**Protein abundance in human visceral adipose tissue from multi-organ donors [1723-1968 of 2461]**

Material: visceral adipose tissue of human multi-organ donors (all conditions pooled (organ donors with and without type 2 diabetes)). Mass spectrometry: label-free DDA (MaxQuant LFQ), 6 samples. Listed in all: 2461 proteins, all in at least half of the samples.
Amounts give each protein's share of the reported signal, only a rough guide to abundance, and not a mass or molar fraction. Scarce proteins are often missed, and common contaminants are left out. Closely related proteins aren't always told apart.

| symbol | protein name | amount (ppm) | detected in |
| --- | --- | --- | --- |
| COMMD3 | COMM domain-containing protein 3 | 19 | 6/6 |
| PCK1 | Phosphoenolpyruvate carboxykinase, cytosolic [GTP] | 19 | 6/6 |
| CASQ1 | Calsequestrin-1 | 19 | 4/6 |
| OPTN | Optineurin | 19 | 5/6 |
| CPN2 | Carboxypeptidase N subunit 2 | 19 | 6/6 |
| GOLGB1 | Golgin subfamily B member 1 | 19 | 5/6 |
| CSNK2B | Casein kinase II subunit beta | 19 | 5/6 |
| TWF1 | Twinfilin-1 | 19 | 5/6 |
| CUTA | Protein CutA | 19 | 6/6 |
| PTPRS | Receptor-type tyrosine-protein phosphatase S | 19 | 5/6 |
| VPS26B | Vacuolar protein sorting-associated protein 26B | 19 | 6/6 |
| HIP1 | Huntingtin-interacting protein 1 | 19 | 6/6 |
| MTCH1 | Mitochondrial carrier homolog 1 | 19 | 5/6 |
| CNBP | CCHC-type zinc finger nucleic acid binding protein | 19 | 6/6 |
| LXN | Latexin | 19 | 6/6 |
| SRSF6/SRSF4 | Serine/arginine-rich splicing factor 6 | 19 | 6/6 |
| C11orf54 | Ester hydrolase C11orf54 | 19 | 6/6 |
| U2AF2 | Splicing factor U2AF 65 kDa subunit | 19 | 6/6 |
| HDHD2 | Haloacid dehalogenase-like hydrolase domain-containing protein 2 | 19 | 5/6 |
| SAFB/SAFB2 | Scaffold attachment factor B1 | 19 | 6/6 |
| TIMM44 | Mitochondrial import inner membrane translocase subunit TIM44 | 18 | 6/6 |
| ATL2 | Atlastin-2 | 18 | 5/6 |
| SNRPA | U1 small nuclear ribonucleoprotein A | 18 | 6/6 |
| TBL2 | Transducin beta-like protein 2 | 18 | 6/6 |
| MAGOH/MAGOHB | Protein mago nashi homolog | 18 | 5/6 |
| ACSL4 | Long-chain-fatty-acid--CoA ligase 4 | 18 | 6/6 |
| ELMOD2 | ELMO domain-containing protein 2 | 18 | 6/6 |
| CHMP4A | Charged multivesicular body protein 4a | 18 | 5/6 |
| RAP1GDS1 | Rap1 GTPase-GDP dissociation stimulator 1 | 18 | 6/6 |
| EPS15 | Epidermal growth factor receptor substrate 15 | 18 | 5/6 |
| ARPC1B | Actin-related protein 2/3 complex subunit 1B | 18 | 5/6 |
| FAF2 | FAS-associated factor 2 | 18 | 5/6 |
| SGCB | Beta-sarcoglycan | 18 | 3/6 |
| PRNP | Major prion protein | 18 | 6/6 |
| WDFY1 | WD repeat and FYVE domain-containing protein 1 | 18 | 6/6 |
| ABCF1 | ATP-binding cassette sub-family F member 1 | 18 | 5/6 |
| CASQ2 | Calsequestrin-2 | 18 | 3/6 |
| ATP6V1E1/ATP6V1E2 | V-type proton ATPase subunit E 1 | 18 | 6/6 |
| RPE | Ribulose-phosphate 3-epimerase | 18 | 6/6 |
| HSPA2 | Heat shock-related 70 kDa protein 2 | 18 | 6/6 |
| TXNRD2 | Thioredoxin reductase 2, mitochondrial | 18 | 6/6 |
| CPNE1 | Copine-1 | 18 | 6/6 |
| WASHC5 | WASH complex subunit 5 | 18 | 6/6 |
| CPT2 | Carnitine O-palmitoyltransferase 2, mitochondrial | 18 | 5/6 |
| SNRPD1 | Small nuclear ribonucleoprotein Sm D1 | 18 | 4/6 |
| ARG1 | Arginase-1 | 18 | 6/6 |
| GGH | Gamma-glutamyl hydrolase | 18 | 6/6 |
| SNU13 | NHP2-like protein 1 | 18 | 6/6 |
| MYO1B | Unconventional myosin-Ib | 18 | 6/6 |
| KYAT3 | Kynurenine--oxoglutarate transaminase 3 | 18 | 6/6 |
| TSTD1 | Thiosulfate:glutathione sulfurtransferase | 18 | 6/6 |
| RPA2 | Replication protein A 32 kDa subunit | 18 | 5/6 |
| CPVL | Probable serine carboxypeptidase CPVL | 18 | 5/6 |
| UFSP2 | Ufm1-specific protease 2 | 18 | 6/6 |
| GCDH | Glutaryl-CoA dehydrogenase, mitochondrial | 18 | 5/6 |
| GIT2 | ARF GTPase-activating protein GIT2 | 18 | 6/6 |
| CHCHD4 | Mitochondrial intermembrane space import and assembly protein 40 | 18 | 5/6 |
| AZU1 | Azurocidin | 18 | 5/6 |
| AP3D1 | AP-3 complex subunit delta-1 | 17 | 6/6 |
| TRIP6 | Thyroid receptor-interacting protein 6 | 17 | 6/6 |
| HEXA | Beta-hexosaminidase subunit alpha | 17 | 5/6 |
| API5 | Apoptosis inhibitor 5 | 17 | 6/6 |
| BCL2L13 | Bcl-2-like protein 13 | 17 | 6/6 |
| SPON1 | Spondin-1 | 17 | 5/6 |
| BRCC3 | Lys-63-specific deubiquitinase BRCC36 | 17 | 6/6 |
| NDUFC2 | NADH dehydrogenase [ubiquinone] 1 subunit C2 | 17 | 4/6 |
| EXOC7 | Exocyst complex component 7 | 17 | 4/6 |
| EIF4E | Eukaryotic translation initiation factor 4E | 17 | 4/6 |
| HMOX1 | Heme oxygenase 1 | 17 | 6/6 |
| CLIC2 | Chloride intracellular channel protein 2 | 17 | 6/6 |
| HPRT1 | Hypoxanthine-guanine phosphoribosyltransferase | 17 | 6/6 |
| ACAA1 | 3-ketoacyl-CoA thiolase, peroxisomal | 17 | 6/6 |
| GPS1 | COP9 signalosome complex subunit 1 | 17 | 5/6 |
| DHRS4/DHRS4L1 | Dehydrogenase/reductase SDR family member 4 | 17 | 6/6 |
| AGPS | Alkyldihydroxyacetonephosphate synthase, peroxisomal | 17 | 6/6 |
| ENAH | Protein enabled homolog | 17 | 4/6 |
| DGLUCY | D-glutamate cyclase, mitochondrial | 17 | 5/6 |
| ME3 | NADP-dependent malic enzyme, mitochondrial | 17 | 6/6 |
| UNC45A | Protein unc-45 homolog A | 17 | 5/6 |
| COMMD9 | COMM domain-containing protein 9 | 17 | 5/6 |
| FAHD2A/FAHD2B | Oxaloacetate tautomerase FAHD2A, mitochondrial | 17 | 5/6 |
| NDUFS8 | NADH dehydrogenase [ubiquinone] iron-sulfur protein 8, mitochondrial | 17 | 6/6 |
| SEC11A | Signal peptidase complex catalytic subunit SEC11A | 17 | 6/6 |
| FAM98B | Protein FAM98B | 17 | 6/6 |
| POGLUT3 | Protein O-glucosyltransferase 3 | 17 | 5/6 |
| MAPK14 | Mitogen-activated protein kinase 14 | 17 | 6/6 |
| MSR1 | Macrophage scavenger receptor types I and II | 17 | 5/6 |
| ADPRS | ADP-ribosylhydrolase ARH3 | 17 | 5/6 |
| IGFALS | Insulin-like growth factor-binding protein complex acid labile subunit | 16 | 4/6 |
| AHSA1 | Activator of 90 kDa heat shock protein ATPase homolog 1 | 16 | 4/6 |
| ATP1A2 | Sodium/potassium-transporting ATPase subunit alpha-2 | 16 | 5/6 |
| ADA | Adenosine deaminase | 16 | 5/6 |
| STBD1 | Starch-binding domain-containing protein 1 | 16 | 4/6 |
| PLAC9 | Placenta-specific protein 9 | 16 | 6/6 |
| VPS36 | Vacuolar protein-sorting-associated protein 36 | 16 | 6/6 |
| DIAPH2 | Protein diaphanous homolog 2 | 16 | 6/6 |
| ANO10 | Anoctamin-10 | 16 | 4/6 |
| VPS45 | Vacuolar protein sorting-associated protein 45 | 16 | 6/6 |
| PLOD1 | Procollagen-lysine,2-oxoglutarate 5-dioxygenase 1 | 16 | 6/6 |
| LACTB | Serine beta-lactamase-like protein LACTB, mitochondrial | 16 | 6/6 |
| FARSA | Phenylalanine--tRNA ligase alpha subunit | 16 | 6/6 |
| DCLK1 | Serine/threonine-protein kinase DCLK1 | 16 | 5/6 |
| HNRNPH2 | Heterogeneous nuclear ribonucleoprotein H2 | 16 | 5/6 |
| AQP1 | Aquaporin-1 | 16 | 5/6 |
| JAK1 | Tyrosine-protein kinase JAK1 | 16 | 5/6 |
| OAT | Ornithine aminotransferase, mitochondrial | 16 | 5/6 |
| ZC3HAV1 | Zinc finger CCCH-type antiviral protein 1 | 16 | 6/6 |
| ECI2 | Enoyl-CoA delta isomerase 2 | 16 | 5/6 |
| MT-CO3 | Cytochrome c oxidase subunit 3 | 16 | 3/6 |
| PSIP1 | PC4 and SFRS1-interacting protein | 16 | 4/6 |
| PABPC4 | Polyadenylate-binding protein 4 | 16 | 6/6 |
| SUB1 | Activated RNA polymerase II transcriptional coactivator p15 | 16 | 6/6 |
| ENPEP | Glutamyl aminopeptidase | 16 | 5/6 |
| RALY | RNA-binding protein Raly | 16 | 5/6 |
| CSNK2A2 | Casein kinase II subunit alpha' | 16 | 5/6 |
| PMPCB | Mitochondrial-processing peptidase subunit beta | 16 | 6/6 |
| FCGRT | IgG receptor FcRn large subunit p51 | 16 | 5/6 |
| APPL2 | DCC-interacting protein 13-beta | 16 | 6/6 |
| NHLRC2 | NHL repeat-containing protein 2 | 16 | 6/6 |
| ATAD3A | ATPase family AAA domain-containing protein 3A | 16 | 6/6 |
| VPS4A | Vacuolar protein sorting-associated protein 4A | 16 | 5/6 |
| CD248 | Endosialin | 16 | 6/6 |
| BLMH | Bleomycin hydrolase | 16 | 6/6 |
| LEMD2 | LEM domain-containing protein 2 | 16 | 5/6 |
| RBP1 | Retinol-binding protein 1 | 16 | 4/6 |
| TRIOBP | TRIO and F-actin-binding protein | 16 | 6/6 |
| UBE4A | Ubiquitin conjugation factor E4 A | 16 | 5/6 |
| ARMT1 | Damage-control phosphatase ARMT1 | 16 | 6/6 |
| DKC1 | H/ACA ribonucleoprotein complex subunit DKC1 | 16 | 5/6 |
| RRAGA/RRAGB | Ras-related GTP-binding protein A | 16 | 6/6 |
| TRAM1 | Translocating chain-associated membrane protein 1 | 16 | 4/6 |
| KRAS | GTPase KRas | 16 | 5/6 |
| ELOB | Elongin-B | 16 | 6/6 |
| PEX19 | Peroxisomal biogenesis factor 19 | 16 | 5/6 |
| NUDT21 | Cleavage and polyadenylation specificity factor subunit 5 | 16 | 5/6 |
| RMDN1 | Regulator of microtubule dynamics protein 1 | 15 | 6/6 |
| SEL1L | Protein sel-1 homolog 1 | 15 | 5/6 |
| MFN2 | Mitofusin-2 | 15 | 6/6 |
| ITPA | Inosine triphosphate pyrophosphatase | 15 | 5/6 |
| RHOT1 | Mitochondrial Rho GTPase 1 | 15 | 6/6 |
| CDK5RAP3 | CDK5 regulatory subunit-associated protein 3 | 15 | 6/6 |
| LYPLA1 | Acyl-protein thioesterase 1 | 15 | 5/6 |
| FILIP1L | Filamin A-interacting protein 1-like | 15 | 3/6 |
| DDRGK1 | DDRGK domain-containing protein 1 | 15 | 6/6 |
| PHYHD1 | Phytanoyl-CoA dioxygenase domain-containing protein 1 | 15 | 6/6 |
| EIF5 | Eukaryotic translation initiation factor 5 | 15 | 4/6 |
| CAD | Multifunctional protein CAD | 15 | 6/6 |
| LYN | Tyrosine-protein kinase Lyn | 15 | 6/6 |
| RALB | Ras-related protein Ral-B | 15 | 4/6 |
| EPDR1 | Mammalian ependymin-related protein 1 | 15 | 5/6 |
| SNRPD2 | Small nuclear ribonucleoprotein Sm D2 | 15 | 6/6 |
| SMC3 | Structural maintenance of chromosomes protein 3 | 15 | 5/6 |
| RPL37A | Large ribosomal subunit protein eL43 | 15 | 5/6 |
| NUP62 | Nuclear pore glycoprotein p62 | 15 | 6/6 |
| PYCARD | Apoptosis-associated speck-like protein containing a CARD | 15 | 6/6 |
| ADPGK | ADP-dependent glucokinase | 15 | 3/6 |
| SMARCC2 | SWI/SNF complex subunit SMARCC2 | 15 | 6/6 |
| ACBD3 | Golgi resident protein GCP60 | 15 | 6/6 |
| TMBIM6 | Bax inhibitor 1 | 15 | 6/6 |
| BCLAF1 | Bcl-2-associated transcription factor 1 | 15 | 5/6 |
| CUL3 | Cullin-3 | 15 | 5/6 |
| NRBP1 | Nuclear receptor-binding protein | 15 | 6/6 |
| PDK2 | [Pyruvate dehydrogenase (acetyl-transferring)] kinase isozyme 2, mitochondrial | 15 | 5/6 |
| COPS8 | COP9 signalosome complex subunit 8 | 15 | 5/6 |
| AP1G1 | AP-1 complex subunit gamma-1 | 15 | 6/6 |
| OLFML3 | Olfactomedin-like protein 3 | 15 | 4/6 |
| SLIRP | SRA stem-loop-interacting RNA-binding protein, mitochondrial | 15 | 5/6 |
| STK24/STK26 | Serine/threonine-protein kinase 24 | 15 | 5/6 |
| CD109 | CD109 antigen | 14 | 6/6 |
| HSD17B13 | 17-beta-hydroxysteroid dehydrogenase 13 | 14 | 4/6 |
| VPS25 | Vacuolar protein-sorting-associated protein 25 | 14 | 6/6 |
| BTD | Biotinidase | 14 | 6/6 |
| GATM | Glycine amidinotransferase, mitochondrial | 14 | 5/6 |
| PDCD4 | Programmed cell death protein 4 | 14 | 5/6 |
| SLC35A4 | SLC35A4 upstream open reading frame protein | 14 | 6/6 |
| RPA3 | Replication protein A 14 kDa subunit | 14 | 4/6 |
| TACO1 | Translational activator of cytochrome c oxidase 1 | 14 | 6/6 |
| CUL4A | Cullin-4A | 14 | 6/6 |
| HK3 | Hexokinase-3 | 14 | 5/6 |
| STT3B | Dolichyl-diphosphooligosaccharide--protein glycosyltransferase subunit STT3B | 14 | 6/6 |
| VPS16 | Vacuolar protein sorting-associated protein 16 homolog | 14 | 6/6 |
| SF3A3 | Splicing factor 3A subunit 3 | 14 | 6/6 |
| GALK1 | Galactokinase | 14 | 5/6 |
| ARF6 | ADP-ribosylation factor 6 | 14 | 5/6 |
| TOM1 | Target of Myb1 membrane trafficking protein | 14 | 4/6 |
| FBLIM1 | Filamin-binding LIM protein 1 | 14 | 5/6 |
| SF3B5 | Splicing factor 3B subunit 5 | 14 | 6/6 |
| SMC1A | Structural maintenance of chromosomes protein 1A | 14 | 6/6 |
| PFDN2 | Prefoldin subunit 2 | 14 | 6/6 |
| NADK2 | NAD kinase 2, mitochondrial | 14 | 6/6 |
| ARFIP1 | Arfaptin-1 | 14 | 5/6 |
| ODR4 | Protein odr-4 homolog | 14 | 6/6 |
| GFM1 | Elongation factor G, mitochondrial | 14 | 6/6 |
| UBXN1 | UBX domain-containing protein 1 | 13 | 5/6 |
| DCPS | m7GpppX diphosphatase | 13 | 5/6 |
| IST1 | IST1 homolog | 13 | 6/6 |
| XPNPEP1 | Xaa-Pro aminopeptidase 1 | 13 | 6/6 |
| COX8A | Cytochrome c oxidase subunit 8A, mitochondrial | 13 | 6/6 |
| MSRB3 | Methionine-R-sulfoxide reductase B3 | 13 | 4/6 |
| SCO1 | Protein SCO1 homolog, mitochondrial | 13 | 6/6 |
| PTPN6 | Tyrosine-protein phosphatase non-receptor type 6 | 13 | 5/6 |
| LCN2 | Neutrophil gelatinase-associated lipocalin | 13 | 4/6 |
| NOL3 | Nucleolar protein 3 | 13 | 5/6 |
| REG1B | Lithostathine-1-beta | 13 | 3/6 |
| PTGES2 | Prostaglandin E synthase 2 | 13 | 3/6 |
| RMDN3 | Regulator of microtubule dynamics protein 3 | 13 | 6/6 |
| DNAJB11 | DnaJ homolog subfamily B member 11 | 13 | 6/6 |
| CHMP4B/CHMP4BP1 | Charged multivesicular body protein 4b | 13 | 5/6 |
| PRPSAP2 | Phosphoribosyl pyrophosphate synthase-associated protein 2 | 13 | 5/6 |
| ITPR1 | Inositol 1,4,5-trisphosphate-gated calcium channel ITPR1 | 13 | 3/6 |
| FYCO1 | FYVE and coiled-coil domain-containing protein 1 | 13 | 4/6 |
| EML3 | Echinoderm microtubule-associated protein-like 3 | 13 | 5/6 |
| PPP1R12C | Protein phosphatase 1 regulatory subunit 12C | 13 | 5/6 |
| EPB42 | Protein 4.2 | 13 | 4/6 |
| WNK1 | Serine/threonine-protein kinase WNK1 | 13 | 6/6 |
| PALS2 | Protein PALS2 | 13 | 6/6 |
| PFAS | Phosphoribosylformylglycinamidine synthase | 13 | 5/6 |
| HDGFL2 | Hepatoma-derived growth factor-related protein 2 | 13 | 3/6 |
| CSAD | Cysteine sulfinic acid decarboxylase | 13 | 6/6 |
| NENF | Neudesin | 13 | 5/6 |
| GPC6 | Glypican-6 | 13 | 4/6 |
| CDIPT | CDP-diacylglycerol--inositol 3-phosphatidyltransferase | 13 | 5/6 |
| LSP1 | Lymphocyte-specific protein 1 | 13 | 4/6 |
| CTSH | Pro-cathepsin H | 13 | 5/6 |
| HABP2 | Factor VII-activating protease | 13 | 5/6 |
| OCIAD1 | OCIA domain-containing protein 1 | 13 | 6/6 |
| MRGPRF | Mas-related G-protein coupled receptor member F | 13 | 5/6 |
| PPM1G | Protein phosphatase 1G | 13 | 5/6 |
| PFDN5 | Prefoldin subunit 5 | 13 | 4/6 |
| RPL31 | Large ribosomal subunit protein eL31 | 13 | 4/6 |
| PRXL2B | Prostamide/prostaglandin F synthase | 13 | 5/6 |
| PACSIN3 | Protein kinase C and casein kinase substrate in neurons protein 3 | 13 | 5/6 |
| SORT1 | Sortilin | 13 | 6/6 |
| RPS15 | Small ribosomal subunit protein uS19 | 13 | 3/6 |
| LAMTOR1 | Ragulator complex protein LAMTOR1 | 13 | 5/6 |
| UBA6 | Ubiquitin-like modifier-activating enzyme 6 | 13 | 6/6 |
| MEST | Mesoderm-specific transcript homolog protein | 13 | 3/6 |
| PI4KA | Phosphatidylinositol 4-kinase alpha | 13 | 6/6 |
| ACAD11 | Acyl-CoA dehydrogenase family member 11 | 13 | 4/6 |
| QNG1 | Queuosine 5'-phosphate N-glycosylase/hydrolase | 13 | 6/6 |
| PSAT1 | Phosphoserine aminotransferase | 13 | 6/6 |
| CTSL | Procathepsin L | 13 | 4/6 |
| PDS5B | Sister chromatid cohesion protein PDS5 homolog B | 13 | 5/6 |
| ARL3 | ADP-ribosylation factor-like protein 3 | 12 | 4/6 |
| DPY30 | Protein dpy-30 homolog | 12 | 4/6 |
| PSMD8 | 26S proteasome non-ATPase regulatory subunit 8 | 12 | 6/6 |